Idh3b, Isocitrate dehydrogenase, Mus musculus (entries 1 to 159 of 319)

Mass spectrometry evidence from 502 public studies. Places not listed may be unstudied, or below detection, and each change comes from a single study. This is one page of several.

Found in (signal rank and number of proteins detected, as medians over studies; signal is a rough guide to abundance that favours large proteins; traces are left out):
adipose tissue [rank 110 of 6500 (1 study)]
Purkinje cells [rank 73 of 2600 (1 study)]
left atrium [rank 110 of 5500 (1 study)]
left ventricle [rank 90 of 3400 (4 studies, 30 to 150)]
right atrium [rank 120 of 5500 (1 study)]
right ventricle [rank 110 of 4900 (3 studies, 78 to 140)]
brown adipose tissue [rank 87 of 2600 (5 studies, 52 to 120)]
cultured hippocampal neurons [rank 130 of 4400 (1 study)]
midbrain [rank 150 of 5100 (1 study)]
heart infarct border zone [rank 110 of 2900 (1 study)]
heart [rank 130 of 3400 (30 studies, middle half 120 to 180)]
blood myeloid cells [rank 180 of 6000 (1 study)]
prefrontal cortex [rank 180 of 5600 (4 studies, 100 to 350)]
dentate gyrus [rank 170 of 4700 (1 study)]
cerebral cortex [rank 180 of 5600 (8 studies, middle half 140 to 320)]
mixed forebrain culture [rank 140 of 3300 (1 study)]
soleus muscle [rank 190 of 5000 (3 studies, 150 to 230)]
thalamus [rank 250 of 8800 (1 study)]
olfactory bulb [rank 170 of 3600 (3 studies, 150 to 340)]
striatum [rank 190 of 4600 (8 studies, middle half 160 to 210)]
skeletal muscle [rank 150 of 2700 (11 studies, middle half 150 to 290)]
brain [rank 230 of 5300 (30 studies, middle half 160 to 280)]
tibialis anterior muscle [rank 140 of 2000 (3 studies, 130 to 150)]
rectus femoris muscle [rank 170 of 2700 (1 study)]
hippocampus [rank 210 of 4200 (25 studies, middle half 150 to 280)]
motor cortex [rank 150 of 2100 (1 study)]
KP-1 cells [rank 200 of 3600 (1 study)]
astrocytes [rank 280 of 6200 (1 study)]
kidney tubules [rank 280 of 6100 (2 studies, 250 to 300)]
triceps brachii muscle [rank 160 of 2000 (1 study)]
muscle [rank 170 of 2200 (2 studies, 130 to 210)]
cortex [rank 240 of 4200 (3 studies, 170 to 280)]
cerebellum [rank 230 of 3300 (8 studies, middle half 180 to 400)]
cardiomyocytes [rank 150 of 1400 (2 studies, 110 to 190)]
quadriceps muscle [rank 220 of 3100 (3 studies, 190 to 260)]
sperm [rank 260 of 4200 (3 studies, 180 to 390)]
distal colon [rank 320 of 6000 (1 study)]
primary neurons [rank 300 of 5000 (2 studies, 270 to 330)]
hepatoma cells [rank 390 of 8600 (1 study)]
hypothalamus [rank 340 of 6200 (4 studies, 160 to 690)]
oocytes and preimplantation embryos [rank 220 of 2600 (1 study)]
osteoclasts [rank 270 of 3400 (1 study)]
medial prefrontal cortex [rank 230 of 2400 (1 study)]
cortico-hippocampal neurons [rank 300 of 4000 (1 study)]
kidney (Mus musculus with Mouse kidney parvovirus) [rank 220 of 2100 (1 study)]
primary myoblasts [rank 350 of 5000 (2 studies, 300 to 400)]
skeletal muscle fibers [rank 190 of 1500 (3 studies, 160 to 190)]
cortical neurons [rank 360 of 5400 (6 studies, 270 to 1100)]
proximal colon [rank 390 of 5900 (1 study)]
thoracic aorta [rank 330 of 4400 (2 studies, 120 to 550)]
stomach [rank 460 of 7700 (3 studies, 400 to 1000)]
kidney [rank 320 of 3600 (15 studies, middle half 260 to 370)]
gonadal white adipocytes [rank 460 of 7600 (1 study)]
plantaris muscle [rank 93 of 300 (1 study)]
hippocampal neurons [rank 460 of 7300 (2 studies, 450 to 480)]
intestinal epithelial cells [rank 460 of 7300 (1 study)]
LM3 cells [rank 420 of 5800 (1 study)]
brain endothelial cells [rank 360 of 4300 (5 studies, 160 to 700)]
large intestine [rank 480 of 7300 (1 study)]
KPK cells [rank 350 of 3700 (1 study)]
cancer-associated fibroblasts [rank 440 of 5500 (1 study)]
kidney glomerulus [rank 560 of 8800 (1 study)]
small intestine [rank 330 of 2900 (2 studies, 280 to 370)]
gonadal adipose tissue [rank 490 of 6400 (1 study)]
hematopoietic progenitor cells [rank 500 of 6600 (1 study)]
kidney medullary cells [rank 420 of 4200 (1 study)]
IMG microglial cells [rank 580 of 7700 (2 studies, 420 to 740)]
orthotopic ovarian tumor [rank 210 of 930 (1 study)]
subcutaneous white adipose tissue [rank 540 of 6100 (1 study)]
cerebral microvessels [rank 330 of 2300 (1 study)]
MIN6 cells [rank 520 of 5600 (2 studies, 320 to 720)]
spinal cord stem cell cultures [rank 490 of 4900 (1 study)]
reprogrammed hepatocytes [rank 460 of 3800 (1 study)]
type II pneumocytes [rank 300 of 1600 (1 study)]
NSC-34 cells [rank 650 of 6300 (1 study)]
aorta [rank 370 of 1900 (5 studies, 280 to 640)]
N9 microglia [rank 670 of 6300 (1 study)]
hippocampal slice culture [rank 360 of 1800 (1 study)]
preosteoclasts [rank 650 of 5600 (1 study)]
circle of Willis [rank 560 of 4000 (1 study)]
pluripotent stem cells [rank 740 of 7000 (1 study)]
NCU10K cells [rank 540 of 3600 (1 study)]
hepatocytes [rank 730 of 6600 (3 studies, 470 to 800)]
blood progenitor cells [rank 820 of 8300 (1 study)]
blastocyst [rank 480 of 2800 (2 studies, 450 to 520)]
retina [rank 440 of 2300 (9 studies, middle half 300 to 450)]
BV-2 cells [rank 600 of 4300 (4 studies, 380 to 730)]
colon [rank 530 of 3300 (6 studies, 500 to 1100)]
back skin [rank 560 of 3600 (1 study)]
lung fibroblasts [rank 780 of 7100 (1 study)]
fibroblasts [rank 750 of 6400 (2 studies, 680 to 810)]
Ba/F3 cells [rank 660 of 4900 (3 studies, 520 to 820)]
spleen B cells [rank 730 of 5900 (2 studies, 710 to 750)]
pulmonary artery smooth muscle cells [rank 460 of 2200 (1 study)]
CD8+ T cells [rank 790 of 6500 (9 studies, middle half 710 to 1100)]
bEnd.3 cells [rank 730 of 5600 (1 study)]
cortical astrocytes [rank 610 of 3900 (2 studies, 490 to 730)]
EpH4 cells [rank 420 of 1800 (1 study)]
pancreatic islets [rank 760 of 5700 (4 studies, 600 to 1100)]
mesangial cells [rank 600 of 3500 (1 study)]
marginal zone B cells [rank 710 of 4900 (1 study)]
splenic marginal zone B cells [rank 720 of 4900 (1 study)]
jejunum [rank 770 of 5500 (2 studies, 760 to 780)]
intestine [rank 810 of 6000 (4 studies, 400 to 2000)]
glomeruli [rank 1000 of 9700 (1 study)]
forebrain [rank 720 of 4700 (2 studies, 170 to 1300)]
lymph node T cells [rank 890 of 7000 (1 study)]
AML12 cells [rank 660 of 3900 (2 studies, 590 to 740)]
LLC cells [rank 790 of 5500 (1 study)]
Pfa1 cells [rank 680 of 4100 (1 study)]
full-grown oocytes [rank 700 of 4200 (1 study)]
spinal cord neural stem cells [rank 790 of 5400 (1 study)]
preCFU-E bone marrow progenitors [rank 720 of 4400 (1 study)]
RAW264.7 cells (Mus musculus with Streptococcus suis) [rank 580 of 2800 (1 study)]
CD4+ T cells [rank 880 of 6300 (8 studies, middle half 700 to 980)]
C2C12 cells [rank 940 of 7200 (1 study)]
embryonic fibroblasts [rank 890 of 6400 (13 studies, middle half 730 to 1000)]
gastruloids [rank 810 of 5000 (1 study)]
Hoxb8 progenitor cells [rank 790 of 4800 (1 study)]
spermatogonia [rank 780 of 4600 (1 study)]
cortical cultures [rank 760 of 4200 (1 study)]
lung [rank 890 of 5800 (13 studies, middle half 670 to 960)]
small intestine epithelium [rank 820 of 4900 (1 study)]
glomerular endothelial cells [rank 740 of 4000 (1 study)]
embryonic heart ventricle [rank 260 of 500 (1 study)]
cytotoxic T cells [rank 960 of 6600 (5 studies, 880 to 1300)]
cultured microglia [rank 990 of 7000 (1 study)]
NIH-3T3 cells [rank 740 of 3900 (3 studies, 550 to 880)]
thymus [rank 1100 of 8000 (1 study)]
cortical cultures (Mus musculus with Human alphaherpesvirus 1) [rank 770 of 4100 (1 study)]
Th17 cells [rank 940 of 6000 (1 study)]
colonic mucus [rank 480 of 1500 (1 study)]
superior mesenteric artery [rank 600 of 2400 (1 study)]
pancreas [rank 900 of 5300 (2 studies, 750 to 1000)]
activated B cells [rank 1100 of 7800 (2 studies, 1000 to 1100)]
pre-B cells [rank 680 of 3100 (1 study)]
embryo [rank 930 of 5700 (1 study)]
preMegE bone marrow progenitors [rank 810 of 4200 (1 study)]
Th2 cells [rank 1100 of 7200 (2 studies, 1000 to 1100)]
embryonic stem cells [rank 880 of 4900 (15 studies, middle half 800 to 1100)]
peritoneal exudate cells [rank 870 of 4700 (1 study)]
lineage-negative bone marrow cells [rank 800 of 4000 (1 study)]
ear dermis [rank 570 of 2000 (1 study)]
immortalized bone marrow-derived macrophages [rank 730 of 3200 (2 studies, 470 to 990)]
oocytes [rank 540 of 1800 (4 studies, 240 to 600)]
B16 cells [rank 970 of 5600 (1 study)]
reticulocytes [rank 640 of 2500 (1 study)]
B cells [rank 1000 of 6000 (3 studies, 740 to 1100)]
bone marrow monocytes [rank 830 of 4100 (1 study)]
TtT/GF cells [rank 580 of 2000 (1 study)]
mIMCD-3 cells [rank 900 of 4700 (1 study)]
bone marrow [rank 880 of 4400 (4 studies, 340 to 1000)]
iKras PDAC cells [rank 940 of 5100 (1 study)]
splenic red pulp macrophages [rank 1100 of 6400 (1 study)]
intestinal crypts [rank 860 of 4100 (1 study)]
pelvis [rank 1100 of 6100 (1 study)]
peritoneal macrophages [rank 1100 of 6800 (1 study)]
Hoxb8-derived macrophages [rank 970 of 5100 (2 studies, 800 to 1100)]
microglia [rank 1000 of 5800 (4 studies, 470 to 1100)]